## CSRP1 – Cysteine and glycine-rich protein 1 in Sus scrofa

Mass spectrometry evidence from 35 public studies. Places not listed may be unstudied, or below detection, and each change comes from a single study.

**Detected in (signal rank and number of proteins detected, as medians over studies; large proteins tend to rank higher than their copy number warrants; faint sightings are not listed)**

  artery [rank 36 of 2100 (1 study)]
  lung [rank 72 of 4600 (1 study)]
  lung lower lobe [rank 95 of 3200 (1 study)]
  jejunum (Sus scrofa domesticus with Porcine epidemic diarrhea virus) [rank 63 of 1300 (1 study)]
  lung [rank 120 of 4200 (2 studies, 100 to 140)]
  lung upper lobe [rank 110 of 2900 (1 study)]
  jejunum [rank 92 of 1300 (1 study)]
  stomach fundus [rank 260 of 2400 (1 study)]
  right atrium [rank 450 of 5200 (1 study)]
  pancreas [rank 540 of 6500 (2 studies, 330 to 760)]
  caudate nucleus [rank 540 of 5100 (1 study)]
  endometrium [rank 580 of 5100 (1 study)]
  ileum [rank 490 of 3300 (1 study)]
  duodenum [rank 520 of 3500 (1 study)]
  cerebral cortex [rank 610 of 4600 (1 study)]
  airway leukocytes [rank 450 of 2400 (1 study)]
  skeletal muscle [rank 540 of 3000 (1 study)]
  pituitary gland [rank 790 of 6400 (1 study)]
  left ventricle [rank 700 of 5000 (1 study)]
  right ventricle [rank 710 of 5000 (1 study)]
  stomach pylorus [rank 560 of 3000 (1 study)]
  IPEC-J2 cells (Sus scrofa with Salmonella enterica) [rank 470 of 2100 (1 study)]
  small intestine submucosa [rank 380 of 1300 (1 study)]
  longissimus dorsi muscle [rank 750 of 5100 (1 study)]
  pancreatic ductal organoids [rank 1000 of 8300 (1 study)]
  glomerulus [rank 430 of 1400 (1 study)]
  left atrium [rank 840 of 5200 (1 study)]
  IPEC-J2 cells [rank 580 of 2000 (1 study)]
  blood plasma [rank 440 of 1000 (1 study)]
  liver [rank 850 of 3700 (2 studies, 650 to 1100)]
  heart [rank 580 of 1400 (1 study)]
  kidney [rank 1100 of 3300 (1 study)]
  peripheral blood mononuclear cells [rank 1100 of 2800 (1 study)]
  heart [rank 1000 of 2400 (1 study)]
  anterior pituitary cells [rank 1800 of 6400 (1 study)]
  granulosa cells [rank 1400 of 3700 (2 studies, 1100 to 1700)]
  cecum [rank 1600 of 3500 (1 study)]
  heart left ventricle [rank 1600 of 2400 (2 studies, 750 to 2400)]
  distal colon [rank 2200 of 3200 (1 study)]

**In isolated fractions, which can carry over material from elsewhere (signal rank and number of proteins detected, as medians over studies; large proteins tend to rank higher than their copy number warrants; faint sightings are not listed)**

  stomach, decellularized extracellular matrix [rank 14 of 310 (1 study)]
  stomach, extracellular matrix [rank 20 of 560 (1 study)]
  esophagus, decellularized extracellular matrix [rank 10 of 93 (1 study)]
  artery, decellularized extracellular matrix [rank 72 of 2400 (1 study)]
  small intestine, decellularized extracellular matrix [rank 47 of 320 (1 study)]
  small intestine, extracellular matrix [rank 150 of 700 (1 study)]
  seminal plasma, extracellular vesicles [rank 390 of 1700 (1 study)]
  gastric parietal cells, tubulovesicles [rank 620 of 2400 (1 study)]
  gastric parietal cells, stimulation-associated vesicles [rank 660 of 2400 (1 study)]

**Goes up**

  360 days vs 60 days of age, in backfat of Ningxiang barrow pigs: 1.4x (n=3)